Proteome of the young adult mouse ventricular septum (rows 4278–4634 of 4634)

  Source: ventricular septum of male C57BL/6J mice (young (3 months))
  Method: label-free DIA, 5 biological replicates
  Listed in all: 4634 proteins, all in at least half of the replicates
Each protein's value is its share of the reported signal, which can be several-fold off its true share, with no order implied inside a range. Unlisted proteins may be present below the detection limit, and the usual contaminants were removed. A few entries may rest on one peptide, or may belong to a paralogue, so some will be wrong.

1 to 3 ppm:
symbol	accession	name
Abl1	P00520	Tyrosine-protein kinase ABL1
Abl2	Q4JIM5	Tyrosine-protein kinase ABL2
Abra	Q8BUZ1	Actin-binding Rho-activating protein
Adnp	Q9Z103	Activity-dependent neuroprotector homeobox protein
Aebp1	Q640N1	Adipocyte enhancer-binding protein 1
Akap13	E9Q394	A-kinase anchor protein 13
Anapc4	Q91W96	Anaphase-promoting complex subunit 4
Angptl7	Q8R1Q3	Angiopoietin-related protein 7
Ap3s2	Q8BSZ2	AP-3 complex subunit sigma-2
Ap4m1	Q9JKC7	AP-4 complex subunit mu-1
Arhgap29	Q8CGF1	Rho GTPase-activating protein 29
Asb15	Q8VHS6	Ankyrin repeat and SOCS box protein 15
Asb8	Q91ZT9	Ankyrin repeat and SOCS box protein 8
Asxl1	P59598	Polycomb group protein ASXL1
Atg5	Q99J83	Autophagy protein 5
Atp11b	Q6DFW5	Phospholipid-transporting ATPase IF
Atp11c	Q9QZW0	Phospholipid-transporting ATPase 11C
Baiap2	Q8BKX1	BAR/IMD domain-containing adapter protein 2
Bccip	Q9CWI3	BRCA2 and CDKN1A-interacting protein
Birc2	Q62210	Baculoviral IAP repeat-containing protein 2
Bmp2k	Q91Z96	BMP-2-inducible protein kinase
Bmpr2	O35607	Bone morphogenetic protein receptor type-2
Bod1l	E9Q6J5	Biorientation of chromosomes in cell division protein 1-like 1
Brd2	Q7JJ13	Bromodomain-containing protein 2
Bysl	O54825	Bystin
C1ra	Q8CG16	Complement C1r-A subcomponent
C5ar1	P30993	C5a anaphylatoxin chemotactic receptor 1
Cc2d1a	Q8K1A6	Coiled-coil and C2 domain-containing protein 1A
Ccdc85c	E9Q6B2	Coiled-coil domain-containing protein 85C
Ccn2	P29268	CCN family member 2
Cd34	Q64314	Hematopoietic progenitor cell antigen CD34
Cdc37l1	Q9CZP7	Hsp90 co-chaperone Cdc37-like 1
Cdk17	Q8K0D0	Cyclin-dependent kinase 17
Champ1	Q8K327	Chromosome alignment-maintaining phosphoprotein 1
Cirbp	P60824	Cold-inducible RNA-binding protein
Clec16a	Q80U30	Protein CLEC16A
Cln5	Q3UMW8	Bis(monoacylglycero)phosphate synthase CLN5
Cnot11	Q9CWN7	CCR4-NOT transcription complex subunit 11
Cpsf2	O35218	Cleavage and polyadenylation specificity factor subunit 2
Creld2	Q9CYA0	Protein disulfide isomerase Creld2
Crybg3	Q80W49	Beta/gamma crystallin domain-containing protein 3
Cstb	Q62426	Cystatin-B
Ctnnal1	O88327	Alpha-catulin
Cttnbp2nl	Q99LJ0	CTTNBP2 N-terminal-like protein
Cyld	Q80TQ2	Ubiquitin carboxyl-terminal hydrolase CYLD
Dapk3	O54784	Death-associated protein kinase 3
Dcaf7	P61963	DDB1- and CUL4-associated factor 7
Dclk1	Q9JLM8	Serine/threonine-protein kinase DCLK1
Ddx28	Q9CWT6	Probable ATP-dependent RNA helicase DDX28
Dennd6a	Q8BH65	Protein DENND6A
Dmxl1	Q6PNC0	DmX-like protein 1
Dnajc16	Q80TN4	DnaJ homolog subfamily C member 16
Dock4	P59764	Dedicator of cytokinesis protein 4
Dock7	Q8R1A4	Dedicator of cytokinesis protein 7
Dok7	Q18PE0	Protein Dok-7
Dpyd	Q8CHR6	Dihydropyrimidine dehydrogenase [NADP(+)]
Dpysl5	Q9EQF6	Dihydropyrimidinase-related protein 5
Dtnbp1	Q91WZ8	Dysbindin
Dus3l	Q91XI1	tRNA-dihydrouridine(47) synthase [NAD(P)(+)]-like
Edc3	Q8K2D3	Enhancer of mRNA-decapping protein 3
Eef1akmt1	Q9CY45	EEF1A lysine methyltransferase 1
Eif4e3	Q9DBB5	Eukaryotic translation initiation factor 4E type 3
Eloa	Q8CB77	Elongin-A
Enpp1	P06802	Ectonucleotide pyrophosphatase/phosphodiesterase family member 1
Erg	P81270	Transcriptional regulator ERG
F8a1	Q00558	40-kDa huntingtin-associated protein
Fastk	Q9JIX9	Fas-activated serine/threonine kinase
Fbxo45	Q8K3B1	F-box/SPRY domain-containing protein 1
Fkbp9	Q9Z247	Peptidyl-prolyl cis-trans isomerase FKBP9
Fli1	P26323	Friend leukemia integration 1 transcription factor
Fndc3a	Q8BX90	Fibronectin type-III domain-containing protein 3A
Fuca2	Q99KR8	Plasma alpha-L-fucosidase
Fut8	Q9WTS2	Alpha-(1,6)-fucosyltransferase
Gatad2a	Q8CHY6	Transcriptional repressor p66 alpha
Gba2	Q69ZF3	Non-lysosomal glucosylceramidase
Gimap9	G3X987	GTPase IMAP family member 9
Gipc3	Q8R5M0	PDZ domain-containing protein GIPC3
Gosr1	O88630	Golgi SNAP receptor complex member 1
Gtf3c2	Q8BL74	General transcription factor 3C polypeptide 2
Gulp1	Q8K2A1	PTB domain-containing engulfment adapter protein 1
Heatr5a	Q5PRF0	HEAT repeat-containing protein 5A
Icam1	P13597	Intercellular adhesion molecule 1
Igfals	P70389	Insulin-like growth factor-binding protein complex acid labile subunit
Igfbp5	Q07079	Insulin-like growth factor-binding protein 5
Igsf8	Q8R366	Immunoglobulin superfamily member 8
Inpp5j	P59644	Phosphatidylinositol 4,5-bisphosphate 5-phosphatase A
Ints11	Q9CWS4	Integrator complex subunit 11
IntS13	Q8QZV7	Integrator complex subunit 13
Ints6	Q6PCM2	Integrator complex subunit 6
Irf3	P70671	Interferon regulatory factor 3
Itch	Q8C863	E3 ubiquitin-protein ligase Itchy
Itga9	B8JK39	Integrin alpha-9
Itgb3	O54890	Integrin beta-3
Itgb4	A2A863	Integrin beta-4
Itpr2	Q9Z329	Inositol 1,4,5-trisphosphate-gated calcium channel ITPR2
Iws1	Q8C1D8	Protein IWS1 homolog
Kct2	Q8K201	Keratinocyte-associated transmembrane protein 2
Kdm3b	Q6ZPY7	Lysine-specific demethylase 3B
Khnyn	Q80U38	Protein KHNYN
Lsm12	Q9D0R8	Protein LSM12
Lsm3	P62311	U6 snRNA-associated Sm-like protein LSm3
Maco1	Q7TQE6	Macoilin
Maea	Q4VC33	E3 ubiquitin-protein transferase MAEA
Map2k7	Q8CE90	Dual specificity mitogen-activated protein kinase kinase 7
Mbd1	Q9Z2E2	Methyl-CpG-binding domain protein 1
Mettl16	Q9CQG2	RNA N(6)-adenosine-methyltransferase METTL16
Mfap1a/Mfap1b	C0HKD8	Microfibrillar-associated protein 1A
Mical2	Q8BML1	[F-actin]-monooxygenase MICAL2
Mlst8	Q9DCJ1	Target of rapamycin complex subunit LST8
Mrps25	Q9D125	Small ribosomal subunit protein mS25
Msh6	P54276	DNA mismatch repair protein Msh6
Msl1	Q6PDM1	Male-specific lethal 1 homolog
Mterf4	Q8BVN4	Transcription termination factor 4, mitochondrial
Mthfd2l	D3YZG8	Bifunctional methylenetetrahydrofolate dehydrogenase/cyclohydrolase 2, mitochondrial
Mtmr3	Q8K296	Phosphatidylinositol-3,5-bisphosphate 3-phosphatase MTMR3
Myadml2	Q08AU7	Myeloid-associated differentiation marker-like protein 2
Mycbp2	Q7TPH6	E3 ubiquitin-protein ligase MYCBP2
Ncor1	Q60974	Nuclear receptor corepressor 1
Neo1	P97798	Neogenin
Nkx2-5	P42582	Homeobox protein Nkx-2.5
Npc2	Q9Z0J0	NPC intracellular cholesterol transporter 2
Npr3	P70180	Atrial natriuretic peptide receptor 3
Ocrl	Q6NVF0	Inositol polyphosphate 5-phosphatase OCRL
Osbpl3	Q9DBS9	Oxysterol-binding protein-related protein 3
P03976	P03976	Ig kappa chain V-II region 17S29.1
Pard3	Q99NH2	Partitioning defective 3 homolog
Pde4dip	Q80YT7	Myomegalin
Perp	Q9JK95	p53 apoptosis effector related to PMP-22
Pes1	Q9EQ61	Pescadillo homolog
Pex1	Q5BL07	Peroxisomal ATPase PEX1
Pex2	P55098	Peroxisome biogenesis factor 2
Pgap4	Q91YV9	GPI-N-acetylgalactosamine transferase PGAP4
Phldb2	Q8K1N2	Pleckstrin homology-like domain family B member 2
Pik3c2a	Q61194	Phosphatidylinositol 4-phosphate 3-kinase C2 domain-containing subunit alpha
Plxna2	P70207	Plexin-A2
Polr2h	Q923G2	DNA-directed RNA polymerases I, II, and III subunit RPABC3
Ppm1j	Q149T7	Protein phosphatase 1J
Ppp1r14a	Q91VC7	Protein phosphatase 1 regulatory subunit 14A
Ppp1r37	Q8BKR5	Protein phosphatase 1 regulatory subunit 37
Ppp1r8	Q8R3G1	Nuclear inhibitor of protein phosphatase 1
Ppp1r9b	Q6R891	Neurabin-2
Ppp2r5b	Q6PD28	Serine/threonine-protein phosphatase 2A 56 kDa regulatory subunit beta isoform
Prkch	P23298	Protein kinase C eta type
Psmb9	P28076	Proteasome subunit beta type-9
Ptpn21	Q62136	Tyrosine-protein phosphatase non-receptor type 21
Ptprg	Q05909	Receptor-type tyrosine-protein phosphatase gamma
Rab27a	Q9ERI2	Ras-related protein Rab-27A
Rab3il1	Q8VDV3	Guanine nucleotide exchange factor for Rab-3A
Rad50	P70388	DNA repair protein RAD50
Ranbp9	P69566	Ran-binding protein 9
Rbbp6	P97868	E3 ubiquitin-protein ligase RBBP6
Rbpj	P31266	Recombining binding protein suppressor of hairless
Reck	Q9Z0J1	Reversion-inducing cysteine-rich protein with Kazal motifs
Reep1	Q8BGH4	Receptor expression-enhancing protein 1
Relch	Q148V7	RAB11-binding protein RELCH
Rhod	P97348	Rho-related GTP-binding protein RhoD
Rnf31	Q924T7	E3 ubiquitin-protein ligase RNF31
Rnf40	Q3U319	E3 ubiquitin-protein ligase BRE1B
Romo1	P60603	Reactive oxygen species modulator 1
Rps26	P62855	Small ribosomal subunit protein eS26
Rps6ka5	Q8C050	Ribosomal protein S6 kinase alpha-5
Rpusd3	Q14AI6	Mitochondrial mRNA pseudouridine synthase Rpusd3
Rsrp1	Q3UC65	Arginine/serine-rich protein 1
Rtf2	Q99K95	Replication termination factor 2
S1pr3	Q9Z0U9	Sphingosine 1-phosphate receptor 3
Sash1	P59808	SAM and SH3 domain-containing protein 1
Setd1a	E9PYH6	Histone-lysine N-methyltransferase SETD1A
Sfxn1	Q99JR1	Sideroflexin-1
Sfxn5	Q925N0	Sideroflexin-5
Sgpl1	Q8R0X7	Sphingosine-1-phosphate lyase 1
Sh3rf2	Q8BZT2	E3 ubiquitin-protein ligase SH3RF2
Shroom2	A2ALU4	Protein Shroom2
Shroom4	Q1W617	Protein Shroom4
Sipa1l2	Q80TE4	Signal-induced proliferation-associated 1-like protein 2
Slc25a28	Q8R0Z5	Mitoferrin-2
Slc33a1	Q99J27	Acetyl-coenzyme A transporter 1
Smg7	Q5RJH6	Nonsense-mediated mRNA decay factor SMG7
Sp1	O89090	Transcription factor Sp1
Sp110	Q8BVK9	Sp110 nuclear body protein
Sphk2	Q9JIA7	Sphingosine kinase 2
Srpk1	O70551	SRSF protein kinase 1
Ssh3	Q8K330	Protein phosphatase Slingshot homolog 3
Stag2	O35638	Cohesin subunit SA-2
Stim1	P70302	Stromal interaction molecule 1
Surf6	P70279	Surfeit locus protein 6
Svip	Q3UZP4	Small VCP/p97-interacting protein
Syngr3	Q8R191	Synaptogyrin-3
Synj2bp	Q9D6K5	Synaptojanin-2-binding protein
Tbc1d10a	P58802	TBC1 domain family member 10A
Tbc1d8b	A3KGB4	TBC1 domain family member 8B
Tes	P47226	Testin
Tia1	P52912	Cytotoxic granule associated RNA binding protein TIA1
Timm8b	P62077	Mitochondrial import inner membrane translocase subunit Tim8 B
Tjap1	Q9DCD5	Tight junction-associated protein 1
Tle1	Q62440	Transducin-like enhancer protein 1
Tmem245	B1AZA5	Transmembrane protein 245
Tmem53	Q9D0Z3	Transmembrane protein 53
Tmub1	Q9JMG3	Transmembrane and ubiquitin-like domain-containing protein 1
Trim21	Q62191	E3 ubiquitin-protein ligase TRIM21
Tsc1	Q9EP53	Hamartin
Tubb3	Q9ERD7	Tubulin beta-3 chain
Tubgcp2	Q921G8	Gamma-tubulin complex component 2
Txlng	Q8BHN1	Gamma-taxilin
Tyk2	Q9R117	Non-receptor tyrosine-protein kinase TYK2
Tysnd1	Q9DBA6	Peroxisomal leader peptide-processing protease
Ubqln2	Q9QZM0	Ubiquilin-2
Ulk1	O70405	Serine/threonine-protein kinase ULK1
Usp46	P62069	Ubiquitin carboxyl-terminal hydrolase 46
Vps4b	P46467	Vacuolar protein sorting-associated protein 4B
Vps8	Q0P5W1	Vacuolar protein sorting-associated protein 8 homolog
Wdfy3	Q6VNB8	WD repeat and FYVE domain-containing protein 3
Wdr20	Q9D5R2	WD repeat-containing protein 20
Wdr24	Q8CFJ9	GATOR2 complex protein WDR24
Wdr43	Q6ZQL4	WD repeat-containing protein 43
Xab2	Q9DCD2	Pre-mRNA-splicing factor SYF1
Xrcc4	Q924T3	DNA repair protein XRCC4
Zc3h11a	Q6NZF1	Zinc finger CCCH domain-containing protein 11A
Zfyve1	Q810J8	Zinc finger FYVE domain-containing protein 1
Zfyve21	Q8VCM3	Zinc finger FYVE domain-containing protein 21
Zhx3	Q8C0Q2	Zinc fingers and homeoboxes protein 3
Zswim8	Q3UHH1	Zinc finger SWIM domain-containing protein 8

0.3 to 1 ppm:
gene	protein id	name
Abcd2	Q61285	ATP-binding cassette sub-family D member 2
Adcy5	P84309	Adenylate cyclase type 5
Afap1	Q80YS6	Actin filament-associated protein 1
Amotl1	Q9D4H4	Angiomotin-like protein 1
Ano8	Q6PB70	Anoctamin-8
Arhgef40	Q3UPH7	Rho guanine nucleotide exchange factor 40
Atf6	F6VAN0	Cyclic AMP-dependent transcription factor ATF-6 alpha
Atp2c1	Q80XR2	Calcium-transporting ATPase type 2C member 1
Bbs7	Q8K2G4	BBSome complex member BBS7
Bltp1	A2AAE1	Bridge-like lipid transfer protein family member 1
Bop1	P97452	Ribosome biogenesis protein BOP1
Brap	Q99MP8	BRCA1-associated protein
Bsdc1	Q80Y55	BSD domain-containing protein 1
Cactin	Q9CS00	Splicing factor Cactin
Cask	O70589	Peripheral plasma membrane protein CASK
Cdk5rap1	Q8BTW8	Mitochondrial tRNA methylthiotransferase CDK5RAP1
Cep131	Q62036	Centrosomal protein of 131 kDa
Chuk	Q60680	Inhibitor of nuclear factor kappa-B kinase subunit alpha
Cux1	P70403	Protein CASP
Cyp2u1	Q9CX98	Cytochrome P450 2U1
Ddx27	Q921N6	Probable ATP-dependent RNA helicase DDX27
Dennd1a	Q8K382	DENN domain-containing protein 1A
Dgkz	Q80UP3	Diacylglycerol kinase zeta
Dpp8	Q80YA7	Dipeptidyl peptidase 8
Dstyk	Q6XUX1	Dual serine/threonine and tyrosine protein kinase
Dusp12	Q9D0T2	Dual specificity protein phosphatase 12
Dvl1	P51141	Segment polarity protein dishevelled homolog DVL-1
Eed	Q921E6	Polycomb protein EED
Elmo2	Q8BHL5	Engulfment and cell motility protein 2
Enpp3	Q6DYE8	Ectonucleotide pyrophosphatase/phosphodiesterase family member 3
Epb41l1	Q9Z2H5	Band 4.1-like protein 1
Ercc4	Q9QZD4	DNA repair endonuclease XPF
Exd2	Q8VEG4	Exonuclease 3'-5' domain-containing protein 2
Fam136a	Q9CR98	Protein FAM136A
Fam241a	Q9CZL2	Uncharacterized protein FAM241A
Fam76b	Q80XP8	Protein FAM76B
Fastkd5	Q7TMV3	FAST kinase domain-containing protein 5, mitochondrial
Fmnl2	A2APV2	Formin-like protein 2
Gck	P52792	Hexokinase-4
Gemin5	Q8BX17	Gem-associated protein 5
Gga3	Q8BMI3	ADP-ribosylation factor-binding protein GGA3
Gpat4	Q8K2C8	Glycerol-3-phosphate acyltransferase 4
H2-Q10	P01898	H-2 class I histocompatibility antigen, Q10 alpha chain
Hbb-bh0/Hbb-bh1	P04443	Hemoglobin subunit beta-H0
Hcfc2	Q9D968	Host cell factor 2
Heatr5b	Q8C547	HEAT repeat-containing protein 5B
Hmgn2	P09602	Non-histone chromosomal protein HMG-17
Ifit2	Q64112	Interferon-induced protein with tetratricopeptide repeats 2
Ints10	Q8K2A7	Integrator complex subunit 10
Ints12	Q9D168	Integrator complex subunit 12
Ints3	Q7TPD0	Integrator complex subunit 3
Itprid2	Q922B9	Protein ITPRID2
Kpna3	O35344	Importin subunit alpha-4
Maz	P56671	Myc-associated zinc finger protein
Med20	Q9R0X0	Mediator of RNA polymerase II transcription subunit 20
Megf6	Q80V70	Multiple epidermal growth factor-like domains protein 6
Men1	O88559	Menin
Mettl3	Q8C3P7	N(6)-adenosine-methyltransferase catalytic subunit METTL3
Mre11	Q61216	Double-strand break repair protein MRE11
Myo5b	P21271	Unconventional myosin-Vb
Nbea	Q9EPN1	Neurobeachin
Nccrp1	G3X9C2	F-box only protein 50
Ninj1	O70131	Ninjurin-1
Nol9	Q3TZX8	Polynucleotide 5'-hydroxyl-kinase NOL9
Otud7b	B2RUR8	OTU domain-containing protein 7B
P4ha2	Q60716	Prolyl 4-hydroxylase subunit alpha-2
Papss1	Q60967	Bifunctional 3'-phosphoadenosine 5'-phosphosulfate synthase 1
Parp14	Q2EMV9	Protein mono-ADP-ribosyltransferase PARP14
Pbrm1	Q8BSQ9	Protein polybromo-1
Pex11g	Q6P6M5	Peroxisomal membrane protein 11C
Pik3cb	Q8BTI9	Phosphatidylinositol 4,5-bisphosphate 3-kinase catalytic subunit beta isoform
Pip4p1	Q3TWL2	Type 1 phosphatidylinositol 4,5-bisphosphate 4-phosphatase
Pitpnm1	O35954	Membrane-associated phosphatidylinositol transfer protein 1
Pkd2	O35245	Polycystin-2
Plxdc2	Q9DC11	Plexin domain-containing protein 2
Pml	Q60953	Protein PML
Pnpla7	A2AJ88	Patatin-like phospholipase domain-containing protein 7
Polr2g	P62488	DNA-directed RNA polymerase II subunit RPB7
Ppm1h	Q3UYC0	Protein phosphatase 1H
Prr12	E9PYL2	Proline-rich protein 12
Psmf1	Q8BHL8	Proteasome inhibitor PI31 subunit
Ptprb	B2RU80	Receptor-type tyrosine-protein phosphatase beta
Purg	Q8R4E6	Purine-rich element-binding protein gamma
Q91WD4	Q91WD4	UPF0415 protein C7orf25 homolog
Ralgps2	Q9ERD6	Ras-specific guanine nucleotide-releasing factor RalGPS2
Rapgef3	Q8VCC8	Rap guanine nucleotide exchange factor 3
Rb1cc1	Q9ESK9	RB1-inducible coiled-coil protein 1
Rcor3	Q6PGA0	REST corepressor 3
Rexo2	Q9D8S4	Oligoribonuclease, mitochondrial
Rfc2	Q9WUK4	Replication factor C subunit 2
Rfc3	Q8R323	Replication factor C subunit 3
Rft1	Q8C3B8	Man(5)GlcNAc(2)-PP-dolichol translocation protein RFT1
Rgp1	Q8BHT7	RAB6A-GEF complex partner protein 2
Rgs12	Q8CGE9	Regulator of G-protein signaling 12
Rhbdf2	Q80WQ6	Inactive rhomboid protein 2
Rictor	Q6QI06	Rapamycin-insensitive companion of mTOR
Rpp30	O88796	Ribonuclease P protein subunit p30
S100a1	P56565	Protein S100-A1
Sap130	Q8BIH0	Histone deacetylase complex subunit SAP130
Scamp2	Q9ERN0	Secretory carrier-associated membrane protein 2
Sdhaf2	Q8C6I2	Succinate dehydrogenase assembly factor 2, mitochondrial
Selenow	P63300	Selenoprotein W
Septin10	Q8C650	Septin-10
Sh3pxd2a	O89032	SH3 and PX domain-containing protein 2A
Slc9a7	Q8BLV3	Sodium/hydrogen exchanger 7
Snx13	Q6PHS6	Sorting nexin-13
Snx7	Q9CY18	Sorting nexin-7
Spats2l	Q91WJ7	SPATS2-like protein
Spns2	Q91VM4	Sphingosine-1-phosphate transporter SPNS2
Srsf9	Q9D0B0	Serine/arginine-rich splicing factor 9
Steep1	Q8VDP2	STING ER exit protein
Stn1	Q8K2X3	CST complex subunit STN1
Sv2a	Q9JIS5	Synaptic vesicle glycoprotein 2A
Taf6	Q62311	Transcription initiation factor TFIID subunit 6
Tcf4	Q60722	Transcription factor 4
Tdrp	Q8C5P7	Testis development-related protein
Timm17a	Q9Z0V8	Mitochondrial import inner membrane translocase subunit Tim17-A
Tmem131	O70472	Transmembrane protein 131
Tnc	Q80YX1	Tenascin
Traf3	Q60803	TNF receptor-associated factor 3
Ubp1	Q811S7	Upstream-binding protein 1
Uros	P51163	Uroporphyrinogen-III synthase
Vrk2	Q8BN21	Serine/threonine-protein kinase VRK2
Wdr33	Q8K4P0	pre-mRNA 3' end processing protein WDR33
Zc3h13	E9Q784	Zinc finger CCCH domain-containing protein 13
Zfyve16	Q80U44	Zinc finger FYVE domain-containing protein 16
Znf148	Q61624	Zinc finger protein 148
Znf22	Q9ERU3	Zinc finger protein 22
Znf330	Q922H9	Zinc finger protein 330
Zng1	Q8VEH6	Zinc-regulated GTPase metalloprotein activator 1

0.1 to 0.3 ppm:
gene name	protein id	protein name
Cstf2	Q8BIQ5	Cleavage stimulation factor subunit 2
Mettl14	Q3UIK4	N(6)-adenosine-methyltransferase non-catalytic subunit METTL14
Mib2	Q8R516	E3 ubiquitin-protein ligase MIB2
Pdss1	Q33DR2	All trans-polyprenyl-diphosphate synthase PDSS1
Tor1aip2	Q8BYU6	Torsin-1A-interacting protein 2
Tppp	Q7TQD2	Tubulin polymerization-promoting protein